== Polar metabolites (negative ion mode) in human iPSC-derived forebrain neurons: fragile X syndrome versus isogenic control ==

Fragile X syndrome results from silencing of FMR1 and loss of FMRP, an RNA-binding protein that controls translation of many neuronal messages. Forebrain excitatory neurons were made from a male fragile X iPSC line and a CRISPR-edited isogenic control line and matured for four weeks. Cell extracts were measured by HILIC mass spectrometry in negative ion mode.

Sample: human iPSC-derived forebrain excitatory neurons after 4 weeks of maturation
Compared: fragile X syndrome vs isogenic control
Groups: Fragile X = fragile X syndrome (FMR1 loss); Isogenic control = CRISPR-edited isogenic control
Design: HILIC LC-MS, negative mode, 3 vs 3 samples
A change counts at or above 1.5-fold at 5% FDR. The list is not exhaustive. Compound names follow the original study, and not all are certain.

Of 72 compounds tested, 7 were higher and 9 lower in “Fragile X” than in “Isogenic control”.

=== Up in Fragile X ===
molecule	factor
GDP-mannose	13-fold
Fructose 6-phosphate	3.9-fold
Glucose 1-phosphate	1.9-fold
Mannose 6-phosphate	1.9-fold
Meso-tartaric acid or Tartaric acid	1.8-fold
Glucose 6-phosphate	1.8-fold
N-Acetylaspartic acid	1.8-fold

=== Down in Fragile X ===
compound	factor
Phosphoserine	16-fold
Oxaloacetic acid	2.8-fold
Phosphoenolpyruvic acid	2.6-fold
Aspartic acid	2.6-fold
GMP	2.2-fold
CDP	2.1-fold
Uridine	2.1-fold
Citramalic acid	1.9-fold
AMP	1.5-fold

In fragile X neurons, hexose phosphates such as fructose 6-phosphate, glucose 6-phosphate, glucose 1-phosphate and mannose 6-phosphate are higher. Aspartate, oxaloacetate and phosphoenolpyruvate are lower, consistent with reduced feeding of the TCA cycle from glutamine. Each genotype is one cell line, so line-specific differences cannot be fully excluded.